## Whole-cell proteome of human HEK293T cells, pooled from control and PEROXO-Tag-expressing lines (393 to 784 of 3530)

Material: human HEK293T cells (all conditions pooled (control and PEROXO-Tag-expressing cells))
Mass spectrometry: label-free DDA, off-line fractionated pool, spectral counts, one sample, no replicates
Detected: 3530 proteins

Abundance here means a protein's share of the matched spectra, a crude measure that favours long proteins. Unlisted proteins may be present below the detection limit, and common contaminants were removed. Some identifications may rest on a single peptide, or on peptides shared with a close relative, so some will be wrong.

RPS14 – Small ribosomal subunit protein uS11 — 580 ppm
H1-4 – Histone H1.4 — 580 ppm
SART3 – Spliceosome associated factor 3, U4/U6 recycling protein — 580 ppm
AHSA1 – Activator of 90 kDa heat shock protein ATPase homolog 1 — 580 ppm
PSMC3 – 26S proteasome regulatory subunit 6A — 580 ppm
TCERG1 – Transcription elongation regulator 1 — 580 ppm
SRP72 – Signal recognition particle subunit SRP72 — 580 ppm
VAPA – Vesicle-associated membrane protein-associated protein A — 570 ppm
RPS21 – Small ribosomal subunit protein eS21 — 570 ppm
SRSF2 – Serine/arginine-rich splicing factor 2 — 570 ppm
PSMB5 – Proteasome subunit beta type-5 — 570 ppm
YBX1 – Y-box-binding protein 1 — 570 ppm
TYMS – Thymidylate synthase — 570 ppm
FARSA – Phenylalanine--tRNA ligase alpha subunit — 570 ppm
SEPTIN7 – Septin-7 — 570 ppm
CALR – Calreticulin — 570 ppm
PSMC5 – 26S proteasome regulatory subunit 8 — 570 ppm
PSMC4 – 26S proteasome regulatory subunit 6B — 570 ppm
MARS1 – Methionine--tRNA ligase, cytoplasmic — 570 ppm
NNT – NAD(P) transhydrogenase, mitochondrial — 570 ppm
DNAJA2 – DnaJ homolog subfamily A member 2 — 560 ppm
GSPT1 – Eukaryotic peptide chain release factor GTP-binding subunit ERF3A — 560 ppm
DNAJC8 – DnaJ homolog subfamily C member 8 — 560 ppm
EIF3H – Eukaryotic translation initiation factor 3 subunit H — 560 ppm
DLAT – Dihydrolipoyllysine-residue acetyltransferase component of pyruvate dehydrogenase complex, mitochondrial — 560 ppm
VDAC1 – Non-selective voltage-gated ion channel VDAC1 — 560 ppm
MARCKS – Myristoylated alanine-rich C-kinase substrate — 560 ppm
PRPF6 – Pre-mRNA-processing factor 6 — 560 ppm
NCKAP1 – Nck-associated protein 1 — 560 ppm
NDUFS1 – NADH-ubiquinone oxidoreductase 75 kDa subunit, mitochondrial — 560 ppm
DDX19A – ATP-dependent RNA helicase DDX19A — 560 ppm
KPNA2 – Importin subunit alpha-1 — 540 ppm
CNBP – CCHC-type zinc finger nucleic acid binding protein — 540 ppm
SUB1 – Activated RNA polymerase II transcriptional coactivator p15 — 540 ppm
ECH1 – Delta(3,5)-Delta(2,4)-dienoyl-CoA isomerase, mitochondrial — 540 ppm
PYCR2 – Pyrroline-5-carboxylate reductase 2 — 540 ppm
ACTA1 – Actin, alpha skeletal muscle — 540 ppm
GLUD1 – Glutamate dehydrogenase 1, mitochondrial — 540 ppm
ETFA – Electron transfer flavoprotein subunit alpha, mitochondrial — 540 ppm
EFTUD2 – 116 kDa U5 small nuclear ribonucleoprotein component — 540 ppm
CNOT1 – CCR4-NOT transcription complex subunit 1 — 540 ppm
MAPK1 – Mitogen-activated protein kinase 1 — 530 ppm
RPL31 – Large ribosomal subunit protein eL31 — 530 ppm
BSG – Basigin — 530 ppm
PRDX3 – Thioredoxin-dependent peroxide reductase, mitochondrial — 530 ppm
TMX1 – Thioredoxin-related transmembrane protein 1 — 530 ppm
SEC23A – Protein transport protein Sec23A — 530 ppm
ILF2 – Interleukin enhancer-binding factor 2 — 530 ppm
EIF4G2 – Eukaryotic translation initiation factor 4 gamma 2 — 530 ppm
STRAP – Serine-threonine kinase receptor-associated protein — 530 ppm
SMARCC1 – SWI/SNF complex subunit SMARCC1 — 530 ppm
ACO2 – Aconitate hydratase, mitochondrial — 530 ppm
CKAP4 – Cytoskeleton-associated protein 4 — 530 ppm
EXOSC10 – Exosome complex component 10 — 530 ppm
UBA6 – Ubiquitin-like modifier-activating enzyme 6 — 530 ppm
RPS12 – Small ribosomal subunit protein eS12 — 520 ppm
GLO1 – Lactoylglutathione lyase — 520 ppm
GSTP1 – Glutathione S-transferase P — 520 ppm
RPS28 – Small ribosomal subunit protein eS28 — 520 ppm
PTGES3 – Prostaglandin E synthase 3 — 520 ppm
RAB11B – Ras-related protein Rab-11B — 520 ppm
OLA1 – Obg-like ATPase 1 — 520 ppm
NAMPT – Nicotinamide phosphoribosyltransferase — 520 ppm
EIF2S2 – Eukaryotic translation initiation factor 2 subunit 2 — 520 ppm
ACADM – Medium-chain specific acyl-CoA dehydrogenase, mitochondrial — 520 ppm
AP1B1 – AP-1 complex subunit beta-1 — 520 ppm
RPL23 – Large ribosomal subunit protein uL14 — 510 ppm
PUF60 – Poly(U)-binding-splicing factor PUF60 — 510 ppm
RPL27A – Large ribosomal subunit protein uL15 — 510 ppm
DUT – Deoxyuridine 5'-triphosphate nucleotidohydrolase, mitochondrial — 510 ppm
MRI1 – Methylthioribose-1-phosphate isomerase — 510 ppm
VDAC2 – Non-selective voltage-gated ion channel VDAC2 — 510 ppm
SNRNP70 – U1 small nuclear ribonucleoprotein 70 kDa — 510 ppm
ALDH9A1 – 4-trimethylaminobutyraldehyde dehydrogenase — 510 ppm
PSMD12 – 26S proteasome non-ATPase regulatory subunit 12 — 510 ppm
RPL12 – Large ribosomal subunit protein uL11 — 510 ppm
TNPO1 – Transportin-1 — 510 ppm
DDX5 – Probable ATP-dependent RNA helicase DDX5 — 510 ppm
CCAR1 – Cell division cycle and apoptosis regulator protein 1 — 510 ppm
USP7 – Ubiquitin carboxyl-terminal hydrolase 7 — 510 ppm
HK2 – Hexokinase-2 — 510 ppm
NUP93 – Nuclear pore complex protein Nup93 — 510 ppm
TXLNA – Alpha-taxilin — 510 ppm
STUB1 – E3 ubiquitin-protein ligase CHIP — 510 ppm
TOMM70 – Mitochondrial import receptor subunit TOM70 — 510 ppm
CALU – Calumenin — 510 ppm
SUCLG2 – Succinate--CoA ligase [GDP-forming] subunit beta, mitochondrial — 500 ppm
UBE2V1 – Ubiquitin-conjugating enzyme E2 variant 1 — 500 ppm
RPL14 – Large ribosomal subunit protein eL14 — 500 ppm
RPL24 – Large ribosomal subunit protein eL24 — 500 ppm
PRMT1 – Protein arginine N-methyltransferase 1 — 500 ppm
PSME3 – Proteasome activator complex subunit 3 — 500 ppm
HSD17B10 – 3-hydroxyacyl-CoA dehydrogenase type-2 — 500 ppm
CUL4B – Cullin-4B — 500 ppm
IMPDH2 – Inosine-5'-monophosphate dehydrogenase 2 — 500 ppm
SUCLA2 – Succinate--CoA ligase [ADP-forming] subunit beta, mitochondrial — 500 ppm
POR – NADPH--cytochrome P450 reductase — 500 ppm
SCP2 – Sterol carrier protein 2 — 500 ppm
RANBP2 – E3 SUMO-protein ligase RanBP2 — 500 ppm
USP9X – Ubiquitin carboxyl-terminal hydrolase 9X — 500 ppm
RAB14 – Ras-related protein Rab-14 — 480 ppm
RPL10A – Large ribosomal subunit protein uL1 — 480 ppm
CA2 – Carbonic anhydrase 2 — 480 ppm
BCLAF1 – Bcl-2-associated transcription factor 1 — 480 ppm
RPL13A – Large ribosomal subunit protein uL13 — 480 ppm
LMAN1 – Protein ERGIC-53 — 480 ppm
VPS35 – Vacuolar protein sorting-associated protein 35 — 480 ppm
PDHB – Pyruvate dehydrogenase E1 component subunit beta, mitochondrial — 480 ppm
SLC25A24 – Mitochondrial adenyl nucleotide antiporter SLC25A24 — 480 ppm
GOLGB1 – Golgin subfamily B member 1 — 480 ppm
SACM1L – Phosphatidylinositol-3-phosphatase SAC1 — 480 ppm
SSRP1 – FACT complex subunit SSRP1 — 480 ppm
TIMM44 – Mitochondrial import inner membrane translocase subunit TIM44 — 480 ppm
XPO5 – Exportin-5 — 480 ppm
GFM1 – Elongation factor G, mitochondrial — 480 ppm
MTREX – Exosome RNA helicase MTR4 — 480 ppm
SPAG9 – C-Jun-amino-terminal kinase-interacting protein 4 — 480 ppm
RANGAP1 – Ran GTPase-activating protein 1 — 480 ppm
PCMT1 – Protein-L-isoaspartate(D-aspartate) O-methyltransferase — 470 ppm
RPS25 – Small ribosomal subunit protein eS25 — 470 ppm
JPT2 – Jupiter microtubule associated homolog 2 — 470 ppm
NAP1L1 – Nucleosome assembly protein 1-like 1 — 470 ppm
RPS17 – Small ribosomal subunit protein eS17 — 470 ppm
SRM – Spermidine synthase — 470 ppm
H1-10 – Histone H1.10 — 470 ppm
RBM8A – RNA-binding protein 8A — 470 ppm
BCAP31 – B-cell receptor-associated protein 31 — 470 ppm
PGD – 6-phosphogluconate dehydrogenase, decarboxylating — 470 ppm
GRPEL1 – GrpE protein homolog 1, mitochondrial — 470 ppm
GALK1 – Galactokinase — 470 ppm
HARS1 – Histidine--tRNA ligase, cytoplasmic — 470 ppm
RCC2 – Protein RCC2 — 470 ppm
KIF11 – Kinesin-like protein KIF11 — 470 ppm
LONP1 – Lon protease homolog, mitochondrial — 470 ppm
SNX2 – Sorting nexin-2 — 470 ppm
DNM2 – Dynamin-2 — 470 ppm
GNL3 – Guanine nucleotide-binding protein-like 3 — 470 ppm
UBA2 – SUMO-activating enzyme subunit 2 — 470 ppm
IPO7 – Importin-7 — 470 ppm
AGK – Acylglycerol kinase, mitochondrial — 470 ppm
PNP – Purine nucleoside phosphorylase — 460 ppm
RPL23A – Large ribosomal subunit protein uL23 — 460 ppm
G3BP1 – Ras GTPase-activating protein-binding protein 1 — 460 ppm
AIMP2 – Aminoacyl tRNA synthase complex-interacting multifunctional protein 2 — 460 ppm
PRPS1 – Ribose-phosphate pyrophosphokinase 1 — 460 ppm
DNAJA1 – DnaJ homolog subfamily A member 1 — 460 ppm
GLA – Alpha-galactosidase A — 460 ppm
LTA4H – Leukotriene A-4 hydrolase — 460 ppm
TPM4 – Tropomyosin alpha-4 chain — 460 ppm
HNRNPUL1 – Heterogeneous nuclear ribonucleoprotein U-like protein 1 — 460 ppm
ATP6V1A – V-type proton ATPase catalytic subunit A — 460 ppm
ILKAP – Integrin-linked kinase-associated serine/threonine phosphatase 2C — 460 ppm
AFG3L2 – Mitochondrial inner membrane m-AAA protease component AFG3L2 — 460 ppm
DCTN1 – Dynactin subunit 1 — 460 ppm
STOML2 – Stomatin-like protein 2, mitochondrial — 460 ppm
FKBP3 – Peptidyl-prolyl cis-trans isomerase FKBP3 — 450 ppm
PSMB7 – Proteasome subunit beta type-7 — 450 ppm
ARF1 – ADP-ribosylation factor 1 — 450 ppm
TARDBP – TAR DNA-binding protein 43 — 450 ppm
CHCHD3 – MICOS complex subunit MIC19 — 450 ppm
ENAH – Protein enabled homolog — 450 ppm
UBE2N – Ubiquitin-conjugating enzyme E2 N — 450 ppm
OAT – Ornithine aminotransferase, mitochondrial — 450 ppm
FKBP10 – Peptidyl-prolyl cis-trans isomerase FKBP10 — 450 ppm
NSDHL – Sterol-4-alpha-carboxylate 3-dehydrogenase, decarboxylating — 450 ppm
MATR3 – Matrin-3 — 450 ppm
USP5 – Ubiquitin carboxyl-terminal hydrolase 5 — 450 ppm
UBR4 – E3 ubiquitin-protein ligase UBR4 — 450 ppm
AKAP12 – A-kinase anchor protein 12 — 450 ppm
QARS1 – Glutamine--tRNA ligase — 450 ppm
MTDH – Protein LYRIC — 430 ppm
RPL35A – Large ribosomal subunit protein eL33 — 430 ppm
CYB5R3 – NADH-cytochrome b5 reductase 3 — 430 ppm
PSMD4 – 26S proteasome non-ATPase regulatory subunit 4 — 430 ppm
MAT2A – S-adenosylmethionine synthase isoform type-2 — 430 ppm
CCDC124 – Coiled-coil domain-containing protein 124 — 430 ppm
UQCRFS1 – Cytochrome b-c1 complex subunit Rieske, mitochondrial — 430 ppm
SRSF7 – Serine/arginine-rich splicing factor 7 — 430 ppm
RPA1 – Replication protein A 70 kDa DNA-binding subunit — 430 ppm
NSFL1C – NSFL1 cofactor p47 — 430 ppm
NARS1 – Asparagine--tRNA ligase, cytoplasmic — 430 ppm
ESYT1 – Extended synaptotagmin-1 — 430 ppm
OGT – UDP-N-acetylglucosamine--peptide N-acetylglucosaminyltransferase 110 kDa subunit — 430 ppm
ATXN2L – Ataxin-2-like protein — 430 ppm
DNM1L – Dynamin-1-like protein — 430 ppm
ARHGDIA – Rho GDP-dissociation inhibitor 1 — 420 ppm
RBBP7 – Histone-binding protein RBBP7 — 420 ppm
SRRM1 – Serine/arginine repetitive matrix protein 1 — 420 ppm
PSMA4 – Proteasome subunit alpha type-4 — 420 ppm
MIF – Macrophage migration inhibitory factor — 420 ppm
MARCKSL1 – MARCKS-related protein — 420 ppm
APRT – Adenine phosphoribosyltransferase — 420 ppm
RPL36 – Large ribosomal subunit protein eL36 — 420 ppm
LUC7L3 – Luc7-like protein 3 — 420 ppm
PGP – Glycerol-3-phosphate phosphatase — 420 ppm
ABCF2 – ATP-binding cassette sub-family F member 2 — 420 ppm
CLPB – Mitochondrial disaggregase — 420 ppm
AFDN – Afadin — 420 ppm
APEH – Acylamino-acid-releasing enzyme — 420 ppm
PPP1R12A – Protein phosphatase 1 regulatory subunit 12A — 420 ppm
HADHB – Trifunctional enzyme subunit beta, mitochondrial — 420 ppm
IGF2R – Cation-independent mannose-6-phosphate receptor — 420 ppm
WARS1 – Tryptophan--tRNA ligase, cytoplasmic — 420 ppm
SEC31A – Protein transport protein Sec31A — 420 ppm
RSL1D1 – Ribosomal L1 domain-containing protein 1 — 420 ppm
ATXN10 – Ataxin-10 — 410 ppm
ESD – S-formylglutathione hydrolase — 410 ppm
ADSS2 – Adenylosuccinate synthetase isozyme 2 — 410 ppm
SBDS – Ribosome maturation protein SBDS — 410 ppm
CPNE1 – Copine-1 — 410 ppm
SLC1A5 – Neutral amino acid transporter B(0) — 410 ppm
LBR – Delta(14)-sterol reductase LBR — 410 ppm
RBM4B – RNA-binding protein 4B — 410 ppm
TXNDC5 – Thioredoxin domain-containing protein 5 — 410 ppm
ACTR1A – Alpha-centractin — 410 ppm
UGGT1 – UDP-glucose:glycoprotein glucosyltransferase 1 — 410 ppm
PDS5A – Sister chromatid cohesion protein PDS5 homolog A — 410 ppm
STAU1 – Double-stranded RNA-binding protein Staufen homolog 1 — 410 ppm
SYMPK – Symplekin — 410 ppm
CCAR2 – Cell cycle and apoptosis regulator protein 2 — 410 ppm
U2SURP – U2 snRNP-associated SURP motif-containing protein — 410 ppm
LRRC40 – Leucine-rich repeat-containing protein 40 — 410 ppm
RBM26 – RNA-binding protein 26 — 410 ppm
PABPC4 – Polyadenylate-binding protein 4 — 410 ppm
ACTN1 – Alpha-actinin-1 — 410 ppm
COPB2 – Coatomer subunit beta' — 410 ppm
LRPAP1 – Alpha-2-macroglobulin receptor-associated protein — 400 ppm
RCN1 – Reticulocalbin-1 — 400 ppm
CBR1 – Carbonyl reductase [NADPH] 1 — 400 ppm
CDC42 – Cell division control protein 42 homolog — 400 ppm
ARPC2 – Actin-related protein 2/3 complex subunit 2 — 400 ppm
UBE2M – NEDD8-conjugating enzyme Ubc12 — 400 ppm
IDH3B – Isocitrate dehydrogenase [NAD] subunit beta, mitochondrial — 400 ppm
PSMA6 – Proteasome subunit alpha type-6 — 400 ppm
SRP14 – Signal recognition particle 14 kDa protein — 400 ppm
SEPTIN9 – Septin-9 — 400 ppm
IDH1 – Isocitrate dehydrogenase [NADP] cytoplasmic — 400 ppm
MRPS22 – Small ribosomal subunit protein mS22 — 400 ppm
SRP54 – Signal recognition particle subunit SRP54 — 400 ppm
HECTD1 – E3 ubiquitin-protein ligase HECTD1 — 400 ppm
XPO7 – Exportin-7 — 400 ppm
MTA2 – Metastasis-associated protein MTA2 — 400 ppm
GPS1 – COP9 signalosome complex subunit 1 — 400 ppm
CTSD – Cathepsin D — 380 ppm
FUS – RNA-binding protein FUS — 380 ppm
SF3A3 – Splicing factor 3A subunit 3 — 380 ppm
RPA2 – Replication protein A 32 kDa subunit — 380 ppm
RPL17 – Large ribosomal subunit protein uL22 — 380 ppm
PSMA3 – Proteasome subunit alpha type-3 — 380 ppm
RPL32 – Large ribosomal subunit protein eL32 — 380 ppm
CDK1 – Cyclin-dependent kinase 1 — 380 ppm
EIF3G – Eukaryotic translation initiation factor 3 subunit G — 380 ppm
PPP1CA – Serine/threonine-protein phosphatase PP1-alpha catalytic subunit — 380 ppm
ZC3H15 – Zinc finger CCCH domain-containing protein 15 — 380 ppm
DYNC1LI1 – Cytoplasmic dynein 1 light intermediate chain 1 — 380 ppm
PSPH – Phosphoserine phosphatase — 380 ppm
HNRNPR – Heterogeneous nuclear ribonucleoprotein R — 380 ppm
SLC25A13 – Electrogenic aspartate/glutamate antiporter SLC25A13, mitochondrial — 380 ppm
PFKP – ATP-dependent 6-phosphofructokinase, platelet type — 380 ppm
IDH2 – Isocitrate dehydrogenase [NADP], mitochondrial — 380 ppm
AGL – Glycogen debranching enzyme — 380 ppm
GEMIN5 – Gem-associated protein 5 — 380 ppm
EIF3D – Eukaryotic translation initiation factor 3 subunit D — 370 ppm
GLOD4 – Glyoxalase domain-containing protein 4 — 370 ppm
HDAC2 – Histone deacetylase 2 — 370 ppm
RAP1B – Ras-related protein Rap-1b — 370 ppm
CSTF2 – Cleavage stimulation factor subunit 2 — 370 ppm
SNRPA1 – U2 small nuclear ribonucleoprotein A' — 370 ppm
LAMP1 – Lysosome-associated membrane glycoprotein 1 — 370 ppm
ZMPSTE24 – CAAX prenyl protease 1 homolog — 370 ppm
EMD – Emerin — 370 ppm
SNRPF – Small nuclear ribonucleoprotein F — 370 ppm
RPL22 – Large ribosomal subunit protein eL22 — 370 ppm
NCAPH – Condensin complex subunit 2 — 370 ppm
SAE1 – SUMO-activating enzyme subunit 1 — 370 ppm
PPIH – Peptidyl-prolyl cis-trans isomerase H — 370 ppm
BAG6 – Large proline-rich protein BAG6 — 370 ppm
TCEA1 – Transcription elongation factor A protein 1 — 370 ppm
AARS2 – Alanine--tRNA ligase, mitochondrial — 370 ppm
SLK – STE20-like serine/threonine-protein kinase — 370 ppm
NUP205 – Nuclear pore complex protein Nup205 — 370 ppm
ABCF1 – ATP-binding cassette sub-family F member 1 — 370 ppm
UMPS – Uridine 5'-monophosphate synthase — 370 ppm
AK1 – Adenylate kinase isoenzyme 1 — 370 ppm
HNRNPF – Heterogeneous nuclear ribonucleoprotein F — 370 ppm
CIP2A – Protein CIP2A — 370 ppm
USP10 – Ubiquitin carboxyl-terminal hydrolase 10 — 370 ppm
EML4 – Echinoderm microtubule-associated protein-like 4 — 370 ppm
GAPVD1 – GTPase-activating protein and VPS9 domain-containing protein 1 — 370 ppm
NDUFS3 – NADH dehydrogenase [ubiquinone] iron-sulfur protein 3, mitochondrial — 360 ppm
ETF1 – Eukaryotic peptide chain release factor subunit 1 — 360 ppm
CLINT1 – Clathrin interactor 1 — 360 ppm
SNRPD2 – Small nuclear ribonucleoprotein Sm D2 — 360 ppm
IK – Protein Red — 360 ppm
SF1 – Splicing factor 1 — 360 ppm
SNX3 – Sorting nexin-3 — 360 ppm
DCXR – L-xylulose reductase — 360 ppm
NUCKS1 – Nuclear ubiquitous casein and cyclin-dependent kinase substrate 1 — 360 ppm
EDF1 – Endothelial differentiation-related factor 1 — 360 ppm
SRP9 – Signal recognition particle 9 kDa protein — 360 ppm
HNRNPA0 – Heterogeneous nuclear ribonucleoprotein A0 — 360 ppm
ANXA7 – Annexin A7 — 360 ppm
ERP29 – Endoplasmic reticulum resident protein 29 — 360 ppm
EIF3J – Eukaryotic translation initiation factor 3 subunit J — 360 ppm
DRG1 – Developmentally-regulated GTP-binding protein 1 — 360 ppm
TXLNG – Gamma-taxilin — 360 ppm
RBM12 – RNA-binding protein 12 — 360 ppm
GTF3C1 – General transcription factor 3C polypeptide 1 — 360 ppm
FANCI – Fanconi anemia group I protein — 360 ppm
EDC4 – Enhancer of mRNA-decapping protein 4 — 360 ppm
ALDH2 – Aldehyde dehydrogenase, mitochondrial — 360 ppm
LRRFIP1 – Leucine-rich repeat flightless-interacting protein 1 — 360 ppm
LETM1 – Mitochondrial proton/calcium exchanger protein — 360 ppm
CLASP2 – CLIP-associating protein 2 — 360 ppm
ATP2B4 – Plasma membrane calcium-transporting ATPase 4 — 360 ppm
COPG1 – Coatomer subunit gamma-1 — 360 ppm
DBNL – Drebrin-like protein — 360 ppm
ISYNA1 – Inositol-3-phosphate synthase 1 — 360 ppm
PSMA5 – Proteasome subunit alpha type-5 — 350 ppm
PPP2CA – Serine/threonine-protein phosphatase 2A catalytic subunit alpha isoform — 350 ppm
U2AF2 – Splicing factor U2AF 65 kDa subunit — 350 ppm
ATP6V1E1 – V-type proton ATPase subunit E 1 — 350 ppm
RAB5C – Ras-related protein Rab-5C — 350 ppm
UBE2L3 – Ubiquitin-conjugating enzyme E2 L3 — 350 ppm
HMGN5 – High mobility group nucleosome-binding domain-containing protein 5 — 350 ppm
ANP32B – Acidic leucine-rich nuclear phosphoprotein 32 family member B — 350 ppm
CLIC1 – Chloride intracellular channel protein 1 — 350 ppm
TPT1 – Translationally-controlled tumor protein — 350 ppm
EWSR1 – RNA-binding protein EWS — 350 ppm
MRPL47 – Large ribosomal subunit protein uL29m — 350 ppm
GMPR2 – GMP reductase 2 — 350 ppm
H4C1 – Histone H4 — 350 ppm
SET – Protein SET — 350 ppm
CBX3 – Chromobox protein homolog 3 — 350 ppm
RAC1 – Ras-related C3 botulinum toxin substrate 1 — 350 ppm
EBP – 3-beta-hydroxysteroid-Delta(8),Delta(7)-isomerase — 350 ppm
NEDD8 – Ubiquitin-like protein NEDD8 — 350 ppm
TPM3 – Tropomyosin alpha-3 chain — 350 ppm
SEC61A1 – Protein transport protein Sec61 subunit alpha isoform 1 — 350 ppm
SDHA – Succinate dehydrogenase [ubiquinone] flavoprotein subunit, mitochondrial — 350 ppm
RPN2 – Dolichyl-diphosphooligosaccharide--protein glycosyltransferase subunit 2 — 350 ppm
SARS1 – Serine--tRNA ligase, cytoplasmic — 350 ppm
ELP1 – Elongator complex protein 1 — 350 ppm
OGDH – 2-oxoglutarate dehydrogenase complex component E1 — 350 ppm
IPO4 – Importin-4 — 350 ppm
CUL1 – Cullin-1 — 350 ppm
SRP68 – Signal recognition particle subunit SRP68 — 350 ppm
ALDH7A1 – Alpha-aminoadipic semialdehyde dehydrogenase — 350 ppm
DDX42 – ATP-dependent RNA helicase DDX42 — 350 ppm
NOMO1 – BOS complex subunit NOMO1 — 350 ppm
DDX54 – ATP-dependent RNA helicase DDX54 — 350 ppm
DARS2 – Aspartate--tRNA ligase, mitochondrial — 350 ppm
YWHAH – 14-3-3 protein eta — 350 ppm
CPSF7 – Cleavage and polyadenylation specificity factor subunit 7 — 350 ppm
TBC1D4 – TBC1 domain family member 4 — 350 ppm
RO60 – RNA-binding protein RO60 — 350 ppm
ADH5 – Alcohol dehydrogenase class-3 — 350 ppm
CCDC6 – Coiled-coil domain-containing protein 6 — 350 ppm
RTRAF – RNA transcription, translation and transport factor protein — 350 ppm
MRPL11 – Large ribosomal subunit protein uL11m — 350 ppm
YTHDF2 – YTH domain-containing family protein 2 — 350 ppm
PDCD4 – Programmed cell death protein 4 — 330 ppm
THOC3 – THO complex subunit 3 — 330 ppm
SEC63 – Translocation protein SEC63 homolog — 330 ppm
SERPINH1 – Serpin H1 — 330 ppm
AIMP1 – Aminoacyl tRNA synthase complex-interacting multifunctional protein 1 — 330 ppm
ELAVL1 – ELAV-like protein 1 — 330 ppm
WDHD1 – WD repeat and HMG-box DNA-binding protein 1 — 330 ppm
UCHL1 – Ubiquitin carboxyl-terminal hydrolase isozyme L1 — 330 ppm
NAP1L4 – Nucleosome assembly protein 1-like 4 — 330 ppm
CFDP1 – Craniofacial development protein 1 — 330 ppm
DIMT1 – Dimethyladenosine transferase — 330 ppm
PTMS – Parathymosin — 330 ppm
ADSL – Adenylosuccinate lyase — 330 ppm
GSTO1 – Glutathione S-transferase omega-1 — 330 ppm
GOT1 – Aspartate aminotransferase, cytoplasmic — 330 ppm
AP1G1 – AP-1 complex subunit gamma-1 — 330 ppm
POLA1 – DNA polymerase alpha catalytic subunit — 330 ppm
TUBB4B – Tubulin beta-4B chain — 330 ppm
ROCK2 – Rho-associated protein kinase 2 — 330 ppm
PTPRF – Receptor-type tyrosine-protein phosphatase F — 330 ppm
FOXK1 – Forkhead box protein K1 — 330 ppm
PNPT1 – Polyribonucleotide nucleotidyltransferase 1, mitochondrial — 330 ppm
GTPBP4 – GTP-binding protein 4 — 330 ppm
SAMHD1 – Deoxynucleoside triphosphate triphosphohydrolase SAMHD1 — 330 ppm
GSS – Glutathione synthetase — 330 ppm
WDR1 – WD repeat-containing protein 1 — 330 ppm
MRPS5 – Small ribosomal subunit protein uS5m — 330 ppm
USP14 – Ubiquitin carboxyl-terminal hydrolase 14 — 330 ppm
TFAM – Transcription factor A, mitochondrial — 320 ppm
PTCD3 – Small ribosomal subunit protein mS39 — 320 ppm
POLDIP3 – Polymerase delta-interacting protein 3 — 320 ppm